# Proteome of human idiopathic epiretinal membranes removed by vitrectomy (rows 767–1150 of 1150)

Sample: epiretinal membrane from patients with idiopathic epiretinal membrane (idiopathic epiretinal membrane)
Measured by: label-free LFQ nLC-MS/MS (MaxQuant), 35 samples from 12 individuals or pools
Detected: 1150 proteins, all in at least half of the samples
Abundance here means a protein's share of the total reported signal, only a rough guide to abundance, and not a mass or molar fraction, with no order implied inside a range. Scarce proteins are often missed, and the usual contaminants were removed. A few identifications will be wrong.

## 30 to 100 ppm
ACADVL, Very long-chain specific acyl-CoA dehydrogenase, mitochondrial [P49748]
ADD1, Alpha-adducin [P35611]
AKR1B1, Aldo-keto reductase family 1 member B1 [P15121]
AKR1C3, Aldo-keto reductase family 1 member C3 [P42330]
ALDH3A2, Aldehyde dehydrogenase family 3 member A2 [P51648]
AP2B1, AP-2 complex subunit beta [P63010]
ARL3, ADP-ribosylation factor-like protein 3 [P36405]
ARPC5, Actin-related protein 2/3 complex subunit 5 [O15511]
BPIFA1, BPI fold-containing family A member 1 [Q9NP55]
CAND1, Cullin-associated NEDD8-dissociated protein 1 [Q86VP6]
CD47, Leukocyte surface antigen CD47 [Q08722]
CIRBP, Cold-inducible RNA-binding protein [Q14011]
CISD1, CDGSH iron-sulfur domain-containing protein 1 [Q9NZ45]
CLIC4, Chloride intracellular channel protein 4 [Q9Y696]
COPB2, Coatomer subunit beta' [P35606]
COPS4, COP9 signalosome complex subunit 4 [Q9BT78]
CORO1A, Coronin-1A [P31146]
CRNN, Cornulin [Q9UBG3]
CSRP1, Cysteine and glycine-rich protein 1 [P21291]
CTSV, Cathepsin L2 [O60911]
CYC1, Cytochrome c1, heme protein, mitochondrial [P08574]
DDX1, ATP-dependent RNA helicase DDX1 [Q92499]
DPP7, Dipeptidyl peptidase 2 [Q9UHL4]
DTNB, Dystrobrevin beta [O60941]
FGF1, Fibroblast growth factor 1 [P05230]
FH, Fumarate hydratase, mitochondrial [P07954]
GNAI3, Guanine nucleotide-binding protein G(i) subunit alpha-3 [P08754]
GOT1, Aspartate aminotransferase, cytoplasmic [P17174]
GRB2, Growth factor receptor-bound protein 2 [P62993]
GSTK1, Glutathione S-transferase kappa 1 [Q9Y2Q3]
GSTO1, Glutathione S-transferase omega-1 [P78417]
H1-5, Histone H1.5 [P16401]
HADHB, Trifunctional enzyme subunit beta, mitochondrial [P55084]
HEPACAM, Hepatic and glial cell adhesion molecule [Q14CZ8]
HNRNPA0, Heterogeneous nuclear ribonucleoprotein A0 [Q13151]
HP, Haptoglobin [P00738]
HRG, Histidine-rich glycoprotein [P04196]
IGKV4-1, Immunoglobulin kappa variable 4-1 [P06312]
IL36G, Interleukin-36 gamma [Q9NZH8]
ITGA2, Integrin alpha-2 [P17301]
KRT18, Keratin, type I cytoskeletal 18 [P05783]
LIMS1, LIM and senescent cell antigen-like-containing domain protein 1 [P48059]
LIN7A, Protein lin-7 homolog A [O14910]
MRC2, C-type mannose receptor 2 [Q9UBG0]
MTPN, Myotrophin [P58546]
MYDGF, Myeloid-derived growth factor [Q969H8]
MYH10, Myosin-10 [P35580]
NAP1L4, Nucleosome assembly protein 1-like 4 [Q99733]
NCALD, Neurocalcin-delta [P61601]
NDUFS2, NADH dehydrogenase [ubiquinone] iron-sulfur protein 2, mitochondrial [O75306]
NNMT, Nicotinamide N-methyltransferase [P40261]
PAFAH1B1, Platelet-activating factor acetylhydrolase IB subunit beta [P43034]
PAFAH1B2, Platelet-activating factor acetylhydrolase IB subunit alpha2 [P68402]
PCBP2, Poly(rC)-binding protein 2 [Q15366]
PDHA1, Pyruvate dehydrogenase E1 component subunit alpha, somatic form, mitochondrial [P08559]
PDLIM1, PDZ and LIM domain protein 1 [O00151]
PFKP, ATP-dependent 6-phosphofructokinase, platelet type [Q01813]
PPL, Periplakin [O60437]
PRMT5, Protein arginine N-methyltransferase 5 [O14744]
PRPF19, Pre-mRNA-processing factor 19 [Q9UMS4]
PRXL2A, Peroxiredoxin-like 2A [Q9BRX8]
PSMC2, 26S proteasome regulatory subunit 7 [P35998]
PSMC4, 26S proteasome regulatory subunit 6B [P43686]
PTBP1, Polypyrimidine tract-binding protein 1 [P26599]
RCN2, Reticulocalbin-2 [Q14257]
RDH11, Retinol dehydrogenase 11 [Q8TC12]
RHOG, Rho-related GTP-binding protein RhoG [P84095]
RPS13, Small ribosomal subunit protein uS15 [P62277]
RPS14, Small ribosomal subunit protein uS11 [P62263]
RPS16, Small ribosomal subunit protein uS9 [P62249]
RPS4X, Small ribosomal subunit protein eS4, X isoform [P62701]
RPS5, Small ribosomal subunit protein uS7 [P46782]
RRBP1, Ribosome-binding protein 1 [Q9P2E9]
RUVBL2, RuvB-like 2 [Q9Y230]
S100A2, Protein S100-A2 [P29034]
SAR1A/SAR1B, Small COPII coat GTPase SAR1A [Q9NR31]
SCP2, Sterol carrier protein 2 [P22307]
SERPINB5, Serpin B5 [P36952]
SERPING1, Plasma protease C1 inhibitor [P05155]
SLC16A1, Monocarboxylate transporter 1 [P53985]
SPCS2, Signal peptidase complex subunit 2 [Q15005]
SQOR, Sulfide:quinone oxidoreductase, mitochondrial [Q9Y6N5]
STOML2, Stomatin-like protein 2, mitochondrial [Q9UJZ1]
STX7, Syntaxin-7 [O15400]
SULF1, Extracellular sulfatase Sulf-1 [Q8IWU6]
SUMF2, Inactive C-alpha-formylglycine-generating enzyme 2 [Q8NBJ7]
TIMP3, Metalloproteinase inhibitor 3 [P35625]
TOLLIP, Toll-interacting protein [Q9H0E2]
TPM2, Tropomyosin beta chain [P07951]
TRIM28, Transcription intermediary factor 1-beta [Q13263]
TSN, Translin [Q15631]
TXNDC12, Thioredoxin domain-containing protein 12 [O95881]
TXNDC17, Thioredoxin domain-containing protein 17 [Q9BRA2]
TXNL1, Thioredoxin-like protein 1 [O43396]
UBE2D2/UBE2D3/UBE2D4/…, Ubiquitin-conjugating enzyme E2 D2 [P62837]
UGP2, UTP--glucose-1-phosphate uridylyltransferase [Q16851]
USP5, Ubiquitin carboxyl-terminal hydrolase 5 [P45974]
VTA1, Vacuolar protein sorting-associated protein VTA1 homolog [Q9NP79]
YBX1, Y-box-binding protein 1 [P67809]

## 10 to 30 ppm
A2M, Alpha-2-macroglobulin [P01023]
A2ML1, Alpha-2-macroglobulin-like protein 1 [A8K2U0]
ACAA2, 3-ketoacyl-CoA thiolase, mitochondrial [P42765]
ACLY, ATP-citrate synthase [P53396]
AGL, Glycogen debranching enzyme [P35573]
ALCAM, CD166 antigen [Q13740]
ALDH4A1, Delta-1-pyrroline-5-carboxylate dehydrogenase, mitochondrial [P30038]
ALDH6A1, Methylmalonate-semialdehyde/malonate-semialdehyde dehydrogenase [acylating], mitochondrial [Q02252]
ANP32E, Acidic leucine-rich nuclear phosphoprotein 32 family member E [Q9BTT0]
APP, Amyloid-beta precursor protein [P05067]
ARHGAP1, Rho GTPase-activating protein 1 [Q07960]
ARL8B/ARL8A, ADP-ribosylation factor-like protein 8B [Q9NVJ2]
ARPC1A, Actin-related protein 2/3 complex subunit 1A [Q92747]
ARPC1B, Actin-related protein 2/3 complex subunit 1B [O15143]
ARPC2, Actin-related protein 2/3 complex subunit 2 [O15144]
ARPC5L, Actin-related protein 2/3 complex subunit 5-like protein [Q9BPX5]
ATIC, Bifunctional purine biosynthesis protein ATIC [P31939]
ATP5MG, ATP synthase F(0) complex subunit g, mitochondrial [O75964]
ATP6V0D1, V-type proton ATPase subunit d 1 [P61421]
ATP6V1G1, V-type proton ATPase subunit G 1 [O75348]
ATP6V1H, V-type proton ATPase subunit H [Q9UI12]
BLVRA, Biliverdin reductase A [P53004]
C1QL2/C1QL3, Complement C1q-like protein 2 [Q7Z5L3]
C4B, Complement C4-B [P0C0L5]
CA14, Carbonic anhydrase 14 [Q9ULX7]
CACYBP, Calcyclin-binding protein [Q9HB71]
CADM4, Cell adhesion molecule 4 [Q8NFZ8]
CAV2, Caveolin-2 [P51636]
CCT4, T-complex protein 1 subunit delta [P50991]
CD74, HLA class II histocompatibility antigen gamma chain [P04233]
CDC42EP4, Cdc42 effector protein 4 [Q9H3Q1]
CFH, Complement factor H [P08603]
CNN2, Calponin-2 [Q99439]
COL4A6, Collagen alpha-6(IV) chain [Q14031]
COPG1, Coatomer subunit gamma-1 [Q9Y678]
COPZ1, Coatomer subunit zeta-1 [P61923]
CPNE1, Copine-1 [Q99829]
CRABP2, Cellular retinoic acid-binding protein 2 [P29373]
CRK, Adapter molecule crk [P46108]
CRKL, Crk-like protein [P46109]
CRMP1, Dihydropyrimidinase-related protein 1 [Q14194]
CSNK2B, Casein kinase II subunit beta [P67870]
CSRP2, Cysteine and glycine-rich protein 2 [Q16527]
CST6, Cystatin-M [Q15828]
CTNND1, Catenin delta-1 [O60716]
CTTN, Src substrate cortactin [Q14247]
CYCS, Cytochrome c [P99999]
CYFIP1, Cytoplasmic FMR1-interacting protein 1 [Q7L576]
DDB1, DNA damage-binding protein 1 [Q16531]
DDX17, Probable ATP-dependent RNA helicase DDX17 [Q92841]
DHRS7, Dehydrogenase/reductase SDR family member 7 [Q9Y394]
DHX9, ATP-dependent RNA helicase A [Q08211]
DLD, Dihydrolipoyl dehydrogenase, mitochondrial [P09622]
DNPH1, 5-hydroxymethyl-dUMP N-hydrolase [O43598]
ECH1, Delta(3,5)-Delta(2,4)-dienoyl-CoA isomerase, mitochondrial [Q13011]
EEF1E1, Eukaryotic translation elongation factor 1 epsilon-1 [O43324]
EFEMP2, EGF-containing fibulin-like extracellular matrix protein 2 [O95967]
EGFR, Epidermal growth factor receptor [P00533]
EHD4, EH domain-containing protein 4 [Q9H223]
EIF2S1, Eukaryotic translation initiation factor 2 subunit 1 [P05198]
EIF3B, Eukaryotic translation initiation factor 3 subunit B [P55884]
EIF3I, Eukaryotic translation initiation factor 3 subunit I [Q13347]
ELOC, Elongin-C [Q15369]
EML2, Echinoderm microtubule-associated protein-like 2 [O95834]
EMP3, Epithelial membrane protein 3 [P54852]
ENOPH1, Enolase-phosphatase E1 [Q9UHY7]
ETFB, Electron transfer flavoprotein subunit beta [P38117]
FAM162A, Protein FAM162A [Q96A26]
FERMT2, Fermitin family homolog 2 [Q96AC1]
FUBP1, Far upstream element-binding protein 1 [Q96AE4]
FUS, RNA-binding protein FUS [P35637]
GALE, UDP-glucose 4-epimerase [Q14376]
GALK1, Galactokinase [P51570]
GBA1, Lysosomal acid glucosylceramidase [P04062]
GC, Vitamin D-binding protein [P02774]
GDPD3, Lysophospholipase D GDPD3 [Q7L5L3]
GGT1/GGT3P/GGT2P, Glutathione hydrolase 1 proenzyme [P19440]
GLIPR2, Golgi-associated plant pathogenesis-related protein 1 [Q9H4G4]
GNA11, Guanine nucleotide-binding protein subunit alpha-11 [P29992]
GNA13, Guanine nucleotide-binding protein subunit alpha-13 [Q14344]
GNAI1, Guanine nucleotide-binding protein G(i) subunit alpha-1 [P63096]
GNAT1, Guanine nucleotide-binding protein G(t) subunit alpha-1 [P11488]
GNPDA1, Glucosamine-6-phosphate deaminase 1 [P46926]
GPD2, Glycerol-3-phosphate dehydrogenase, mitochondrial [P43304]
GRHPR, Glyoxylate reductase/hydroxypyruvate reductase [Q9UBQ7]
GSR, Glutathione reductase, mitochondrial [P00390]
GSS, Glutathione synthetase [P48637]
H1-10, Histone H1.10 [Q92522]
H3-3A/H3-5/H3-4, Histone H3.3 [P84243]
HARS1, Histidine--tRNA ligase, cytoplasmic [P12081]
HBD, Hemoglobin subunit delta [P02042]
HIBADH, 3-hydroxyisobutyrate dehydrogenase, mitochondrial [P31937]
HNRNPDL, Heterogeneous nuclear ribonucleoprotein D-like [O14979]
HNRNPUL2, Heterogeneous nuclear ribonucleoprotein U-like protein 2 [Q1KMD3]
HSPA4, Heat shock 70 kDa protein 4 [P34932]
IGHG3, Immunoglobulin heavy constant gamma 3 [P01860]
IGHV3-23/IGHV3-30, Immunoglobulin heavy variable 3-23 [P01764]
IL1RN, Interleukin-1 receptor antagonist protein [P18510]
ILF3, Interleukin enhancer-binding factor 3 [Q12906]
ILK, Scaffold protein ILK [Q13418]
IMPDH2, Inosine-5'-monophosphate dehydrogenase 2 [P12268]
ITGB2, Integrin beta-2 [P05107]
KHSRP, Far upstream element-binding protein 2 [Q92945]
KIF5B, Kinesin-1 heavy chain [P33176]
LASP1, LIM and SH3 domain protein 1 [Q14847]
LGALSL, Galectin-related protein [Q3ZCW2]
LRPAP1, Alpha-2-macroglobulin receptor-associated protein [P30533]
LSP1, Lymphocyte-specific protein 1 [P33241]
LTA4H, Leukotriene A-4 hydrolase [P09960]
LTBP1, Latent-transforming growth factor beta-binding protein 1 [Q14766]
LTBP2, Latent-transforming growth factor beta-binding protein 2 [Q14767]
LYPLA1, Acyl-protein thioesterase 1 [O75608]
MACF1, Microtubule-actin cross-linking factor 1, isoforms 1/2/3/4/5 [Q9UPN3]
MAGOH/MAGOHB, Protein mago nashi homolog [P61326]
MAOA, Amine oxidase [flavin-containing] A [P21397]
MAOB, Amine oxidase [flavin-containing] B [P27338]
MAT2A, S-adenosylmethionine synthase isoform type-2 [P31153]
MEGF6, Multiple epidermal growth factor-like domains protein 6 [O75095]
MVP, Major vault protein [Q14764]
MYO1E, Unconventional myosin-Ie [Q12965]
NANS, N-acetylneuraminate-9-phosphate synthase [Q9NR45]
NARS1, Asparagine--tRNA ligase, cytoplasmic [O43776]
NCKAP1, Nck-associated protein 1 [Q9Y2A7]
NDUFB9, NADH dehydrogenase [ubiquinone] 1 beta subcomplex subunit 9 [Q9Y6M9]
NDUFV1, NADH dehydrogenase [ubiquinone] flavoprotein 1, mitochondrial [P49821]
NIT2, Omega-amidase NIT2 [Q9NQR4]
NONO, Non-POU domain-containing octamer-binding protein [Q15233]
NRAS, GTPase NRas [P01111]
NRP1, Neuropilin-1 [O14786]
NSF, Vesicle-fusing ATPase [P46459]
NTM, Neurotrimin [Q9P121]
OAF, Out at first protein homolog [Q86UD1]
OGDH, 2-oxoglutarate dehydrogenase complex component E1 [Q02218]
OXSR1, Serine/threonine-protein kinase OSR1 [O95747]
P4HA1, Prolyl 4-hydroxylase subunit alpha-1 [P13674]
PAFAH1B3, Platelet-activating factor acetylhydrolase IB subunit alpha1 [Q15102]
PCBD1, Pterin-4-alpha-carbinolamine dehydratase [P61457]
PDCD5, Programmed cell death protein 5 [O14737]
PDLIM4, PDZ and LIM domain protein 4 [P50479]
PDLIM5, PDZ and LIM domain protein 5 [Q96HC4]
PEPD, Xaa-Pro dipeptidase [P12955]
PFDN2, Prefoldin subunit 2 [Q9UHV9]
PITPNA, Phosphatidylinositol transfer protein alpha isoform [Q00169]
PLBD1, Phospholipase B-like 1 [Q6P4A8]
PLCD1, 1-phosphatidylinositol 4,5-bisphosphate phosphodiesterase delta-1 [P51178]
PLEKHO2, Pleckstrin homology domain-containing family O member 2 [Q8TD55]
PLG, Plasminogen [P00747]
PLIN3, Perilipin-3 [O60664]
PML, Protein PML [P29590]
PNPO, Pyridoxine-5'-phosphate oxidase [Q9NVS9]
PPP1R7, Protein phosphatase 1 regulatory subunit 7 [Q15435]
PRAF2, PRA1 family protein 2 [O60831]
PRKACA/PRKACB, cAMP-dependent protein kinase catalytic subunit alpha [P17612]
PRPH, Peripherin [P41219]
PRPS2/PRPS1/PRPS1L1, Ribose-phosphate pyrophosphokinase 2 [P11908]
PRSS56, Serine protease 56 [P0CW18]
PSMB2, Proteasome subunit beta type-2 [P49721]
PSMB8, Proteasome subunit beta type-8 [P28062]
PSMC5, 26S proteasome regulatory subunit 8 [P62195]
PSMC6, 26S proteasome regulatory subunit 10B [P62333]
PSMD11, 26S proteasome non-ATPase regulatory subunit 11 [O00231]
PSMD2, 26S proteasome non-ATPase regulatory subunit 2 [Q13200]
PSMD4, 26S proteasome non-ATPase regulatory subunit 4 [P55036]
PSMF1, Proteasome inhibitor PI31 subunit [Q92530]
PTGS1, Prostaglandin G/H synthase 1 [P23219]
PTPA, Serine/threonine-protein phosphatase 2A activator [Q15257]
PTPRF, Receptor-type tyrosine-protein phosphatase F [P10586]
RAB21, Ras-related protein Rab-21 [Q9UL25]
RAB3A, Ras-related protein Rab-3A [P20336]
RBBP4, Histone-binding protein RBBP4 [Q09028]
RBM8A, RNA-binding protein 8A [Q9Y5S9]
RBMX/RBMXL1/RBMXL2, RNA-binding motif protein, X chromosome [P38159]
RHO, Rhodopsin [P08100]
RNF213, E3 ubiquitin-protein ligase RNF213 [Q63HN8]
RO60, RNA-binding protein RO60 [P10155]
RPL13A, Large ribosomal subunit protein uL13 [P40429]
RPL14, Large ribosomal subunit protein eL14 [P50914]
RPL18, Large ribosomal subunit protein eL18 [Q07020]
RPL18A, Large ribosomal subunit protein eL20 [Q02543]
RPL23A, Large ribosomal subunit protein uL23 [P62750]
RPL27, Large ribosomal subunit protein eL27 [P61353]
RPL38, Large ribosomal subunit protein eL38 [P63173]
RPL7A, Large ribosomal subunit protein eL8 [P62424]
RPS18, Small ribosomal subunit protein uS13 [P62269]
RPS20, Small ribosomal subunit protein uS10 [P60866]
RPS25, Small ribosomal subunit protein eS25 [P62851]
RPS8, Small ribosomal subunit protein eS8 [P62241]
RPS9, Small ribosomal subunit protein uS4 [P46781]
RRAS2, Ras-related protein R-Ras2 [P62070]
RSPO4, R-spondin-4 [Q2I0M5]
RTCB, RNA-splicing ligase RtcB homolog [Q9Y3I0]
RTRAF, RNA transcription, translation and transport factor protein [Q9Y224]
SDHA, Succinate dehydrogenase [ubiquinone] flavoprotein subunit, mitochondrial [P31040]
SERPINB2, Plasminogen activator inhibitor 2 [P05120]
SERPINB9, Serpin B9 [P50453]
SFPQ, Splicing factor, proline- and glutamine-rich [P23246]
SFXN1, Sideroflexin-1 [Q9H9B4]
SLC4A4, Electrogenic sodium bicarbonate cotransporter 1 [Q9Y6R1]
SNAP91, Clathrin coat assembly protein AP180 [O60641]
SNRPE, Small nuclear ribonucleoprotein E [P62304]
SNX1, Sorting nexin-1 [Q13596]
SNX3, Sorting nexin-3 [O60493]
SORCS2, VPS10 domain-containing receptor SorCS2 [Q96PQ0]
SORD, Sorbitol dehydrogenase [Q00796]
SPARC, SPARC [P09486]
SPCS3, Signal peptidase complex subunit 3 [P61009]
SRP9, Signal recognition particle 9 kDa protein [P49458]
SRPRB, Signal recognition particle receptor subunit beta [Q9Y5M8]
STMN1/STMN2, Stathmin [P16949]
STX12, Syntaxin-12 [Q86Y82]
TARS1, Threonine--tRNA ligase 1, cytoplasmic [P26639]
TCP1, T-complex protein 1 subunit alpha [P17987]
TECR, Very-long-chain enoyl-CoA reductase [Q9NZ01]
THSD4, Thrombospondin type-1 domain-containing protein 4 [Q6ZMP0]
TMED7, Transmembrane emp24 domain-containing protein 7 [Q9Y3B3]
TNS3, Tensin-3 [Q68CZ2]
TOMM22, Mitochondrial import receptor subunit TOM22 homolog [Q9NS69]
TRMT112, Multifunctional methyltransferase subunit TRM112-like protein [Q9UI30]
TSPAN6, Tetraspanin-6 [O43657]
TUBB3, Tubulin beta-3 chain [Q13509]
TXNDC5, Thioredoxin domain-containing protein 5 [Q8NBS9]
UBQLN1/UBQLN4/UBQLN2, Ubiquilin-1 [Q9UMX0]
UQCR10, Cytochrome b-c1 complex subunit 9 [Q9UDW1]
UQCRFS1, Cytochrome b-c1 complex subunit Rieske, mitochondrial [P47985]
VAPA, Vesicle-associated membrane protein-associated protein A [Q9P0L0]
VCAN, Versican core protein [P13611]
VPS28, Vacuolar protein sorting-associated protein 28 homolog [Q9UK41]
VPS35, Vacuolar protein sorting-associated protein 35 [Q96QK1]
VPS4B, Vacuolar protein sorting-associated protein 4B [O75351]
XRCC5, X-ray repair cross-complementing protein 5 [P13010]
XRCC6, X-ray repair cross-complementing protein 6 [P12956]

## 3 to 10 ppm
AHSG, Alpha-2-HS-glycoprotein [P02765]
ANXA8L1/ANXA8, Annexin A8-like protein 1 [Q5VT79]
APLP2, Amyloid beta precursor like protein 2 [Q06481]
ARL1, ADP-ribosylation factor-like protein 1 [P40616]
C9, Complement component C9 [P02748]
CALB2, Calretinin [P22676]
CASK, Peripheral plasma membrane protein CASK [O14936]
CAST, Calpastatin [P20810]
CFB, Complement factor B [P00751]
CXADR, Coxsackievirus and adenovirus receptor [P78310]
DDX3X/DDX3Y, ATP-dependent RNA helicase DDX3X [O00571]
DNAJA1, DnaJ homolog subfamily A member 1 [P31689]
DNM2, Dynamin-2 [P50570]
EIF2S3/EIF2S3B, Eukaryotic translation initiation factor 2 subunit 3 [P41091]
EIF3M, Eukaryotic translation initiation factor 3 subunit M [Q7L2H7]
GLRX3, Glutaredoxin-3 [O76003]
GLTP, Glycolipid transfer protein [Q9NZD2]
GPS1, COP9 signalosome complex subunit 1 [Q13098]
GUK1, Guanylate kinase [Q16774]
HDHD2, Haloacid dehalogenase-like hydrolase domain-containing protein 2 [Q9H0R4]
HM13, Signal peptide peptidase [Q8TCT9]
IDE, Insulin-degrading enzyme [P14735]
IGHM, Immunoglobulin heavy constant mu [P01871]
IGKV3-11, Immunoglobulin kappa variable 3-11 [P04433]
ITGA1, Integrin alpha-1 [P56199]
LARS1, Leucine--tRNA ligase, cytoplasmic [Q9P2J5]
LYPD3, Ly6/PLAUR domain-containing protein 3 [O95274]
MYLK, Myosin light chain kinase, smooth muscle [Q15746]
NCSTN, Nicastrin [Q92542]
NEFM, Neurofilament medium polypeptide [P07197]
PBDC1, Protein PBDC1 [Q9BVG4]
PGM3, Phosphoacetylglucosamine mutase [O95394]
PSMD3, 26S proteasome non-ATPase regulatory subunit 3 [O43242]
RPL27A, Large ribosomal subunit protein uL15 [P46776]
RPL4, Large ribosomal subunit protein uL4 [P36578]
RPL6, Large ribosomal subunit protein eL6 [Q02878]
RPS15A, Small ribosomal subunit protein uS8 [P62244]
RPS6, Small ribosomal subunit protein eS6 [P62753]
SARS1, Serine--tRNA ligase, cytoplasmic [P49591]
SEPTIN4, Septin-4 [O43236]
SND1, Staphylococcal nuclease domain-containing protein 1 [Q7KZF4]
STAT3, Signal transducer and activator of transcription 3 [P40763]
STOM, Stomatin [P27105]
STXBP1, Syntaxin-binding protein 1 [P61764]
TMEM33, Transmembrane protein 33 [P57088]
TSG101, Tumor susceptibility gene 101 protein [Q99816]
UBE2K, Ubiquitin-conjugating enzyme E2 K [P61086]
VPS26A, Vacuolar protein sorting-associated protein 26A [O75436]

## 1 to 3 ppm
C5, Complement C5 [P01031]
CA1, Carbonic anhydrase 1 [P00915]
EVPL, Envoplakin [Q92817]
FGA, Fibrinogen alpha chain [P02671]
RPS2, Small ribosomal subunit protein uS5 [P15880]

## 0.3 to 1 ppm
C7, Complement component C7 [P10643]